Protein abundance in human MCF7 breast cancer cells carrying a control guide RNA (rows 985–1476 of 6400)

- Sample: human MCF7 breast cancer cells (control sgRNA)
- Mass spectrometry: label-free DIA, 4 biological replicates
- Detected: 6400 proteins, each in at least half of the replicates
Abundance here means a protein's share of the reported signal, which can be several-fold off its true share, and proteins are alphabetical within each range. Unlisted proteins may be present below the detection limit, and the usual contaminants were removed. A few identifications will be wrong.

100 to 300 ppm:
Protein AATF (AATF); Putative protein-lysine deacylase ABHD14B (ABHD14B); Complex I assembly factor ACAD9, mitochondrial (ACAD9); Acetyl-CoA acetyltransferase, mitochondrial (ACAT1); Apoptotic chromatin condensation inducer in the nucleus (ACIN1); Actin-like protein 6A (ACTL6A); Activity-dependent neuroprotector homeobox protein (ADNP); Adenylosuccinate synthetase isozyme 2 (ADSS2); Mitochondrial inner membrane m-AAA protease component AFG3L2 (AFG3L2); Aminoacyl tRNA synthase complex-interacting multifunctional protein 2 (AIMP2); Aflatoxin B1 aldehyde reductase member 2 (AKR7A2); RAC-alpha serine/threonine-protein kinase (AKT1); CD166 antigen (ALCAM); Aldehyde dehydrogenase family 3 member A2 (ALDH3A2); Alpha-aminoadipic semialdehyde dehydrogenase (ALDH7A1); Acidic leucine-rich nuclear phosphoprotein 32 family member E (ANP32E); AP-1 complex subunit gamma-1 (AP1G1); AP-1 complex subunit mu-1 (AP1M1/AP1M2); AP-1 complex subunit sigma-1A (AP1S1); AP-2 complex subunit alpha-1 (AP2A1); AP-3 complex subunit beta-1 (AP3B1); Brefeldin A-inhibited guanine nucleotide-exchange protein 3 (ARFGEF3); Armadillo repeat-containing protein 10 (ARMC10); Activating signal cointegrator 1 complex subunit 2 (ASCC2); ATPase family AAA domain-containing protein 3A (ATAD3A).
Autophagy-related protein 16-1 (ATG16L1); Plasma membrane calcium-transporting ATPase 1 (ATP2B1/ATP2B4); ATPase inhibitor, mitochondrial (ATP5IF1); V-type proton ATPase subunit S1 (ATP6AP1); V-type proton ATPase catalytic subunit A (ATP6V1A); Ataxin-2-like protein (ATXN2L); Late secretory pathway protein AVL9 homolog (AVL9); BRISC and BRCA1-A complex member 1 (BABAM1); B-cell CLL/lymphoma 7 protein family member C (BCL7C/BCL7B); D-beta-hydroxybutyrate dehydrogenase, mitochondrial (BDH1); BH3-interacting domain death agonist (BID); BRI3-binding protein (BRI3BP); eIF5-mimic protein 1 (BZW2); Calpain-2 catalytic subunit (CAPN2); Cystathionine beta-synthase (CBS); Chromobox protein homolog 5 (CBX5); PAT complex subunit CCDC47 (CCDC47); Coiled-coil domain-containing protein 6 (CCDC6); Copper chaperone for superoxide dismutase (CCS); CD2 antigen cytoplasmic tail-binding protein 2 (CD2BP2); CD59 glycoprotein (CD59); CUGBP Elav-like family member 1 (CELF1); Chromodomain-helicase-DNA-binding protein 1-like (CHD1L); Chromodomain-helicase-DNA-binding protein 4 (CHD4); Charged multivesicular body protein 2a (CHMP2A).
Charged multivesicular body protein 3 (CHMP3); CDGSH iron-sulfur domain-containing protein 2 (CISD2); Claudin-4 (CLDN4); Carboxymethylenebutenolidase homolog (CMBL); UMP-CMP kinase (CMPK1); Collagen alpha-1(VI) chain (COL6A1); Coatomer subunit epsilon (COPE); COP9 signalosome complex subunit 3 (COPS3); COP9 signalosome complex subunit 4 (COPS4); COP9 signalosome complex subunit 6 (COPS6); Ubiquinone biosynthesis monooxygenase COQ6, mitochondrial (COQ6); Coronin-1A (CORO1A); Cytochrome c oxidase subunit 6B1 (COX6B1); Cytochrome c oxidase subunit 7A2, mitochondrial (COX7A2); Cleavage and polyadenylation specificity factor subunit 6 (CPSF6); Cellular retinoic acid-binding protein 1 (CRABP1); Crk-like protein (CRKL); Very large A-kinase anchor protein (CRYBG3); Quinone oxidoreductase (CRYZ); Casein kinase II subunit beta (CSNK2B); Cleavage stimulation factor subunit 3 (CSTF3); Catenin delta-1 (CTNND1); CTP synthase 1 (CTPS1); Cytochrome b5 (CYB5A); NADH-cytochrome b5 reductase 1 (CYB5R1).
Drebrin (DBN1); Drebrin-like protein (DBNL); Dynactin subunit 3 (DCTN3); ATP-dependent RNA helicase DDX18 (DDX18); ATP-dependent RNA helicase DDX19A (DDX19A); Probable ATP-dependent RNA helicase DDX23 (DDX23); Probable ATP-dependent RNA helicase DDX27 (DDX27); ATP-dependent RNA helicase DDX39A (DDX39A); ATP-dependent RNA helicase DDX42 (DDX42); Protein DEK (DEK); Density-regulated protein (DENR); Dihydrofolate reductase (DHFR); Dehydrogenase/reductase SDR family member 4 (DHRS4); Diablo IAP-binding mitochondrial protein (DIABLO); Protein diaphanous homolog 1 (DIAPH1); Dihydrolipoyllysine-residue acetyltransferase component of pyruvate dehydrogenase complex, mitochondrial (DLAT); DnaJ homolog subfamily A member 3, mitochondrial (DNAJA3); DnaJ homolog subfamily B member 1 (DNAJB1); DnaJ homolog subfamily B member 11 (DNAJB11); DnaJ homolog subfamily C member 9 (DNAJC9); Dolichol-phosphate mannosyltransferase subunit 3 (DPM3); Desmoplakin (DSP); Dystonin (DST); D-aminoacyl-tRNA deacylase 1 (DTD1); Cytoplasmic dynein 1 intermediate chain 2 (DYNC1I2).
Cytoplasmic dynein 1 light intermediate chain 2 (DYNC1LI2); Probable rRNA-processing protein EBP2 (EBNA1BP2); Protein ecdysoneless homolog (ECD); Endothelin-converting enzyme 1 (ECE1); EH domain-containing protein 1 (EHD1); Eukaryotic translation initiation factor 2A (EIF2A); Eukaryotic translation initiation factor 3 subunit F (EIF3F); Eukaryotic translation initiation factor 3 subunit H (EIF3H); Eukaryotic translation initiation factor 3 subunit L (EIF3L); Eukaryotic translation initiation factor 3 subunit M (EIF3M); Eukaryotic translation initiation factor 4E (EIF4E); Eukaryotic translation initiation factor 4 gamma 2 (EIF4G2); Eukaryotic translation initiation factor 5B (EIF5B); Endosome/lysosome-associated apoptosis and autophagy regulator 1 (ELAPOR1); ER membrane protein complex subunit 1 (EMC1); ER membrane protein complex subunit 2 (EMC2); Endoplasmic reticulum membrane protein complex subunit 7 (EMC7); Ribosomal RNA small subunit methyltransferase NEP1 (EMG1); Beta-enolase (ENO3); Epidermal growth factor receptor substrate 15-like 1 (EPS15L1); S-formylglutathione hydrolase (ESD); Exocyst complex component 2 (EXOC2); Exosome complex component RRP46 (EXOSC5); Junctional adhesion molecule A (F11R); Serine protease FAM111B (FAM111B).
Protein FAM50A (FAM50A); Protein FAM83B (FAM83B); Protein FAM83H (FAM83H); Phenylalanine--tRNA ligase alpha subunit (FARSA); Phenylalanine--tRNA ligase beta subunit (FARSB); Four and a half LIM domains protein 1 (FHL1); Flotillin-1 (FLOT1); FLYWCH family member 2 (FLYWCH2); Ferritin heavy chain (FTH1); FYVE and coiled-coil domain-containing protein 1 (FYCO1); Lysosomal alpha-glucosidase (GAA); UDP-glucose 4-epimerase (GALE); Glycine--tRNA ligase (GARS1); Trifunctional purine biosynthetic protein adenosine-3 (GART); Grancalcin (GCA); Elongation factor G, mitochondrial (GFM1); Glutamine--fructose-6-phosphate aminotransferase [isomerizing] 1 (GFPT1); Gamma-glutamylcyclotransferase (GGCT); Growth hormone-inducible transmembrane protein (GHITM); PDZ domain-containing protein GIPC1 (GIPC1); Alpha-galactosidase A (GLA); Glyoxalase domain-containing protein 4 (GLOD4); Glutaredoxin-related protein 5, mitochondrial (GLRX5); Mannose-1-phosphate guanylyltransferase catalytic subunit beta (GMPPB); Guanine nucleotide-binding protein subunit alpha-14 (GNA14/GNA11/GNAQ).
Glucosamine 6-phosphate N-acetyltransferase (GNPNAT1); Golgin subfamily A member 4 (GOLGA4); Glycerol-3-phosphate dehydrogenase 1-like protein (GPD1L); Golgi pH regulator A (GPR89A/GPR89B); COP9 signalosome complex subunit 1 (GPS1); Maleylacetoacetate isomerase (GSTZ1); GTP-binding protein 4 (GTPBP4); Histone H2A type 1-D (H2AC7); Very-long-chain (3R)-3-hydroxyacyl-CoA dehydratase 2 (HACD2); Hydroxyacylglutathione hydrolase, mitochondrial (HAGH); Histone acetyltransferase type B catalytic subunit (HAT1); HAUS augmin-like complex subunit 6 (HAUS6); Histone deacetylase 2 (HDAC2); Hepatoma-derived growth factor-related protein 2 (HDGFL2); HEAT repeat-containing protein 6 (HEATR6); Beta-hexosaminidase subunit beta (HEXB); Hepatocyte growth factor-regulated tyrosine kinase substrate (HGS); 3-hydroxyisobutyrate dehydrogenase, mitochondrial (HIBADH); Protein HID1 (HID1); Hydroxymethylglutaryl-CoA synthase, cytoplasmic (HMGCS1); Heme oxygenase 2 (HMOX2); Hsp70-binding protein 1 (HSPBP1); Isoleucine--tRNA ligase, cytoplasmic (IARS1); Isoleucine--tRNA ligase, mitochondrial (IARS2); Isocitrate dehydrogenase [NAD] subunit gamma, mitochondrial (IDH3G).
Interferon-induced protein with tetratricopeptide repeats 3 (IFIT3); Importin-7 (IPO7); Ubiquitin-like protein ISG15 (ISG15); IST1 homolog (IST1); Inositol-tetrakisphosphate 1-kinase (ITPK1); Junction plakoglobin (JUP); Alpha-ketoglutarate dehydrogenase component 4 (KGD4); Importin subunit alpha-4 (KPNA3); Importin subunit alpha-7 (KPNA6); Kinectin (KTN1); LINE-1 retrotransposable element ORF1 protein (L1RE1); Cytosol aminopeptidase (LAP3); La-related protein 1 (LARP1); Leucine--tRNA ligase, cytoplasmic (LARS1); Lysophosphatidylcholine acyltransferase 1 (LPCAT1); Leucine-rich repeat-containing protein 47 (LRRC47); U6 snRNA-associated Sm-like protein LSm4 (LSM4); Lanosterol synthase (LSS); Putative RNA-binding protein Luc7-like 2 (LUC7L2); Acyl-protein thioesterase 1 (LYPLA1); Cation-dependent mannose-6-phosphate receptor (M6PR); Melanoma-associated antigen D2 (MAGED2); Microtubule-associated protein RP/EB family member 1 (MAPRE1); S-adenosylmethionine synthase isoform type-2 (MAT2A); Protein Mdm4 (MDM4).
LRP chaperone MESD (MESD); Methionine aminopeptidase 1 (METAP1); Proliferation marker protein Ki-67 (MKI67); Malectin (MLEC); Malonyl-CoA decarboxylase, mitochondrial (MLYCD); Mannosyl-oligosaccharide glucosidase (MOGS); MORC family CW-type zinc finger protein 3 (MORC3); Helicase MOV-10 (MOV10); rRNA methyltransferase 1, mitochondrial (MRM1); Large ribosomal subunit protein uL24m (MRPL24); Large ribosomal subunit protein mL46 (MRPL46); Large ribosomal subunit protein mL50 (MRPL50); Small ribosomal subunit protein mS23 (MRPS23); Small ribosomal subunit protein mS26 (MRPS26); Small ribosomal subunit protein bS1m (MRPS28); mRNA turnover protein 4 homolog (MRTO4); DNA mismatch repair protein Msh2 (MSH2); DNA mismatch repair protein Msh6 (MSH6); Metastasis-associated protein MTA2 (MTA2); Protein LYRIC (MTDH); Diphosphomevalonate decarboxylase (MVD); Myb-binding protein 1A (MYBBP1A); MYG1 exonuclease (MYG1); Myosin-10 (MYH10); Unconventional myosin-Va (MYO5A).
N-acetyl-D-glucosamine kinase (NAGK); Nicotinamide phosphoribosyltransferase (NAMPT); Nucleosome assembly protein 1-like 4 (NAP1L4); Alpha-soluble NSF attachment protein (NAPA); RNA cytidine acetyltransferase (NAT10); Nibrin (NBN); Nuclear cap-binding protein subunit 1 (NCBP1); Nuclear receptor coactivator 5 (NCOA5); NADH dehydrogenase [ubiquinone] 1 alpha subcomplex subunit 13 (NDUFA13); NADH dehydrogenase [ubiquinone] 1 beta subcomplex subunit 11, mitochondrial (NDUFB11); NADH dehydrogenase [ubiquinone] 1 beta subcomplex subunit 6 (NDUFB6); NADH-ubiquinone oxidoreductase 75 kDa subunit, mitochondrial (NDUFS1); Protein NipSnap homolog 1 (NIPSNAP1); Omega-amidase NIT2 (NIT2); Nucleoside diphosphate kinase 3 (NME3); Nucleolar and coiled-body phosphoprotein 1 (NOLC1); Nucleolar protein 16 (NOP16); Probable aminopeptidase NPEPL1 (NPEPL1); Nucleoplasmin-3 (NPM3); Ribosome biogenesis protein NSA2 homolog (NSA2); RNA cytosine C(5)-methyltransferase NSUN2 (NSUN2); Nucleobindin-1 (NUCB1); Cleavage and polyadenylation specificity factor subunit 5 (NUDT21); ADP-sugar pyrophosphatase (NUDT5); Nuclear pore complex protein Nup153 (NUP153).
Nuclear transport factor 2 (NUTF2); OCIA domain-containing protein 1 (OCIAD1); Occludin (OCLN); 2-oxoglutarate dehydrogenase complex component E1 (OGDH); Opioid growth factor receptor (OGFR); Dynamin-like GTPase OPA1, mitochondrial (OPA1); Phosphofurin acidic cluster sorting protein 1 (PACS1); Polyadenylate-binding protein-interacting protein 1 (PAIP1); Mitochondrial import inner membrane translocase subunit TIM16 (PAM16); Bifunctional 3'-phosphoadenosine 5'-phosphosulfate synthase 1 (PAPSS1); Protein PBDC1 (PBDC1); Choline-phosphate cytidylyltransferase A (PCYT1A); Phosducin-like protein 3 (PDCL3); Pyruvate dehydrogenase E1 component subunit alpha, somatic form, mitochondrial (PDHA1); Pyridoxal kinase (PDXK); Pescadillo homolog (PES1); Peroxisomal membrane protein 11B (PEX11B); Prefoldin subunit 5 (PFDN5); Prefoldin subunit 6 (PFDN6); Phosphopentomutase (PGM2); Membrane-associated progesterone receptor component 2 (PGRMC2); PHD finger-like domain-containing protein 5A (PHF5A); Phosphatidylinositol transfer protein beta isoform (PITPNB/PITPNA); Putative phospholipase B-like 2 (PLBD2); 1-phosphatidylinositol 4,5-bisphosphate phosphodiesterase beta-1 (PLCB1).
Perilipin-3 (PLIN3); Multifunctional procollagen lysine hydroxylase and glycosyltransferase LH3 (PLOD3); Phosphomannomutase 2 (PMM2); Mitochondrial-processing peptidase subunit alpha (PMPCA); Mitochondrial-processing peptidase subunit beta (PMPCB); Pinin (PNN); Pyridoxine-5'-phosphate oxidase (PNPO); DNA-directed RNA polymerases I, II, and III subunit RPABC3 (POLR2H); Ribonucleases P/MRP protein subunit POP1 (POP1); Amidophosphoribosyltransferase (PPAT); Peptidyl-prolyl cis-trans isomerase H (PPIH); Peptidyl-prolyl cis-trans isomerase-like 1 (PPIL1); Protein phosphatase 1 regulatory subunit 14B (PPP1R14B); Protein phosphatase 1 regulatory subunit 7 (PPP1R7); Serine/threonine-protein phosphatase 2A 55 kDa regulatory subunit B alpha isoform (PPP2R2A/PPP2R2C); PRA1 family protein 2 (PRAF2); DNA primase large subunit (PRIM2); cAMP-dependent protein kinase type I-alpha regulatory subunit (PRKAR1A); U4/U6 small nuclear ribonucleoprotein Prp31 (PRPF31); Ribose-phosphate pyrophosphokinase 2 (PRPS2/PRPS1); Protein PRRC1 (PRRC1); 26S proteasome non-ATPase regulatory subunit 12 (PSMD12); 26S proteasome non-ATPase regulatory subunit 4 (PSMD4); 26S proteasome non-ATPase regulatory subunit 5 (PSMD5); 26S proteasome non-ATPase regulatory subunit 9 (PSMD9).
Paraspeckle component 1 (PSPC1); Polypyrimidine tract-binding protein 2 (PTBP2); Peptidyl-tRNA hydrolase 2, mitochondrial (PTRH2); Apoptosis-associated speck-like protein containing a CARD (PYCARD); Partner of Y14 and mago (PYM1); Glutamine--tRNA ligase (QARS1); Ras-related protein Rab-11B (RAB11B); Ras-related protein Rab-13 (RAB13); Ras-related protein Rab-22A (RAB22A); Ras-related protein Rab-25 (RAB25); Ras-related protein Rab-27B (RAB27B); Ras-related protein Rab-39B (RAB39B); Ras-related protein Rab-3B (RAB3B/RAB3C); Ras-related protein Rab-5B (RAB5B); Ras-related protein Rab-8A (RAB8A); Ras-related protein Rab-8B (RAB8B); Rab-like protein 6 (RABL6); Double-strand-break repair protein rad21 homolog (RAD21); Ras-related protein Ral-B (RALB); RNA-binding Raly-like protein (RALYL); Ran GTPase-activating protein 1 (RANGAP1); RNA-binding protein 25 (RBM25); RNA-binding protein 42 (RBM42); E3 ubiquitin-protein ligase RBX1 (RBX1); Reticulocalbin-2 (RCN2).
Retinol dehydrogenase 11 (RDH11); Receptor expression-enhancing protein 6 (REEP6); Rho-related GTP-binding protein RhoB (RHOB); 2-iminobutanoate/2-iminopropanoate deaminase (RIDA); Regulator of microtubule dynamics protein 1 (RMDN1); Regulator of microtubule dynamics protein 3 (RMDN3); Aminopeptidase B (RNPEP); Reactive oxygen species modulator 1 (ROMO1); Replication protein A 32 kDa subunit (RPA2); Ribosomal protein eS27-like (RPS27L); Ribonucleoside-diphosphate reductase subunit M2 (RRM2); Ribosomal RNA processing protein 1 homolog B (RRP1B); Ribosome biogenesis regulatory protein homolog (RRS1); SUMO-activating enzyme subunit 1 (SAE1); Scaffold attachment factor B1 (SAFB); Small COPII coat GTPase SAR1A (SAR1A); Small COPII coat GTPase SAR1B (SAR1B); Ribosome maturation protein SBDS (SBDS); Secretory carrier-associated membrane protein 2 (SCAMP2); Scavenger receptor class B member 1 (SCARB1); Sterol carrier protein 2 (SCP2); Protein scribble homolog (SCRIB); Secernin-1 (SCRN1); Protein transport protein Sec23A (SEC23A); SEC23-interacting protein (SEC23IP).
Protein transport protein Sec31A (SEC31A); Septin-7 (SEPTIN7); Septin-8 (SEPTIN8); Alpha-1-antichymotrypsin (SERPINA3); Splicing factor 3A subunit 1 (SF3A1); Splicing factor 3A subunit 3 (SF3A3); Splicing factor 3B subunit 6 (SF3B6); Sphingosine-1-phosphate lyase 1 (SGPL1); Small glutamine-rich tetratricopeptide repeat-containing protein alpha (SGTA); Endophilin-A2 (SH3GL1); Endophilin-B2 (SH3GLB2); SH3 and multiple ankyrin repeat domains protein 2 (SHANK2); Serine hydroxymethyltransferase, cytosolic (SHMT1); Shootin-1 (SHTN1); Signal-induced proliferation-associated protein 1 (SIPA1); Mitochondrial dicarboxylate carrier (SLC25A10); Electrogenic aspartate/glutamate antiporter SLC25A13, mitochondrial (SLC25A13); Adenosine 3'-phospho 5'-phosphosulfate transporter 1 (SLC35B2); Choline transporter-like protein 2 (SLC44A2); Sodium- and chloride-dependent neutral and basic amino acid transporter B(0+) (SLC6A14); Structural maintenance of chromosomes protein 1A (SMC1A); Structural maintenance of chromosomes protein 3 (SMC3); U5 small nuclear ribonucleoprotein 40 kDa protein (SNRNP40); U1 small nuclear ribonucleoprotein A (SNRPA); U2 small nuclear ribonucleoprotein B'' (SNRPB2).
Small nuclear ribonucleoprotein Sm D1 (SNRPD1); Sorting nexin-3 (SNX3); Signal peptidase complex subunit 3 (SPCS3); Spectrin alpha chain, non-erythrocytic 1 (SPTAN1); Serine palmitoyltransferase 1 (SPTLC1); Sulfide:quinone oxidoreductase, mitochondrial (SQOR); Signal recognition particle subunit SRP68 (SRP68); Serine/arginine repetitive matrix protein 1 (SRRM1); Serrate RNA effector molecule homolog (SRRT); Serine/arginine-rich splicing factor 5 (SRSF5); Signal transducer and activator of transcription 1-alpha/beta (STAT1); Double-stranded RNA-binding protein Staufen homolog 1 (STAU1); Stomatin (STOM); Succinate--CoA ligase [GDP-forming] subunit beta, mitochondrial (SUCLG2); Synaptophysin-like protein 1 (SYPL1); Translational activator of cytochrome c oxidase 1 (TACO1); Tumor-associated calcium signal transducer 2 (TACSTD2); Tax1-binding protein 3 (TAX1BP3); TBC1 domain family member 30 (TBC1D30); Transcription elongation factor A protein 1 (TCEA1); Transcription factor A, mitochondrial (TFAM); Cytotoxic granule associated RNA binding protein TIA1 (TIA1/TIAL1); Tight junction protein 1 (TJP1); Serine/threonine-protein kinase tousled-like 2 (TLK2); Delta(14)-sterol reductase TM7SF2 (TM7SF2).
Transmembrane 9 superfamily member 3 (TM9SF3); Transmembrane and coiled-coil domains protein 1 (TMCC1); Calcium load-activated calcium channel (TMCO1); Transmembrane protein 33 (TMEM33); Tropomodulin-3 (TMOD3); Lamina-associated polypeptide 2, isoform alpha (TMPO); Transportin-1 (TNPO1); DNA topoisomerase 2-alpha (TOP2A/TOP2B); Torsin-1A-interacting protein 1 (TOR1AIP1); Trophoblast glycoprotein (TPBG); Tumor protein D52 (TPD52); Nucleoprotein TPR (TPR); Transformer-2 protein homolog alpha (TRA2A); Trafficking protein particle complex subunit 3 (TRAPPC3); E3 ubiquitin/ISG15 ligase TRIM25 (TRIM25); Multifunctional methyltransferase subunit TRM112-like protein (TRMT112); Translocator protein (TSPO); Thiosulfate sulfurtransferase (TST); Tubulin beta-6 chain (TUBB6); Twinfilin-1 (TWF1); Thioredoxin domain-containing protein 12 (TXNDC12); Thioredoxin-like protein 1 (TXNL1); U2 snRNP-associated SURP motif-containing protein (U2SURP); SUMO-activating enzyme subunit 2 (UBA2); Ubiquitin-like protein 4A (UBL4A).
Ubiquitin-like protein 5 (UBL5); Ubiquitin-fold modifier 1 (UFM1); UDP-glucose:glycoprotein glucosyltransferase 1 (UGGT1); Uridine 5'-monophosphate synthase (UMPS); Protein unc-45 homolog A (UNC45A); Cytochrome b-c1 complex subunit 8 (UQCRQ); General vesicular transport factor p115 (USO1); Ubiquitin carboxyl-terminal hydrolase 14 (USP14); U3 small nucleolar RNA-associated protein 15 homolog (UTP15); Vesicle-associated membrane protein 7 (VAMP7); Prefoldin subunit 3 (VBP1); Vinculin (VCL); Vacuole membrane protein 1 (VMP1); Vacuolar protein sorting-associated protein 29 (VPS29); Serine/threonine-protein kinase VRK1 (VRK1); Vacuolar protein sorting-associated protein VTA1 homolog (VTA1); Tryptophan--tRNA ligase, cytoplasmic (WARS1); WD repeat and HMG-box DNA-binding protein 1 (WDHD1); Exportin-T (XPOT); Zinc finger CCCH domain-containing protein 14 (ZC3H14); BUB3-interacting and GLEBS motif-containing protein ZNF207 (ZNF207); Zyxin (ZYX).

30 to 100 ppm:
Acyl-coenzyme A thioesterase 1 (ACOT1); Adenosine kinase (ADK); 4-trimethylaminobutyraldehyde dehydrogenase (ALDH9A1); Ankyrin repeat domain-containing protein 30B (ANKRD30B); PRA1 family protein 3 (ARL6IP5); Asparagine synthetase [glutamine-hydrolyzing] (ASNS); Apoptosis regulator BAX (BAX); Bromodomain-containing protein 4 (BRD4); Basigin (BSG); UPF0598 protein C8orf82 (C8orf82); Chloride intracellular channel protein 4 (CLIC4); ER membrane protein complex subunit 4 (EMC4); Epithelial splicing regulatory protein 1 (ESRP1); Protein FAM136A (FAM136A); Protein FAM98B (FAM98B); Isocitrate dehydrogenase [NAD] subunit beta, mitochondrial (IDH3B); Inverted formin-2 (INF2); Ladinin-1 (LAD1); U6 snRNA-associated Sm-like protein LSm8 (LSM8); Core histone macro-H2A.2 (MACROH2A2); Mitogen-activated protein kinase 1 (MAPK1).
Large ribosomal subunit protein mL45 (MRPL45); Large ribosomal subunit protein bL9m (MRPL9); Mitochondrial carrier homolog 2 (MTCH2); Diphosphoinositol polyphosphate phosphohydrolase 1 (NUDT3); Phosphatidylinositol 5-phosphate 4-kinase type-2 gamma (PIP4K2C); Plastin-1 (PLS1); DNA polymerase epsilon subunit 3 (POLE3); Pre-mRNA-processing factor 40 homolog A (PRPF40A); Splicing factor 45 (RBM17); Small ribosomal subunit protein eS10 (RPS10); Ribonucleoside-diphosphate reductase large subunit (RRM1); Sterile alpha motif domain-containing protein 11 (SAMD11); Stromal cell-derived factor 2-like protein 1 (SDF2L1); Protein transport protein Sec23B (SEC23B); Actin-histidine N-methyltransferase (SETD3); Splicing factor 1 (SF1); U1 small nuclear ribonucleoprotein C (SNRPC); Serine/arginine-rich splicing factor 2 (SRSF2); Transmembrane emp24 domain-containing protein 4 (TMED4); tRNA methyltransferase 10 homolog C (TRMT10C); Tubulin--tyrosine ligase-like protein 12 (TTLL12).
Cytochrome b-c1 complex subunit 6, mitochondrial (UQCRH); Methylosome protein WDR77 (WDR77); Zinc finger protein 585B (ZNF585B/ZNF585A).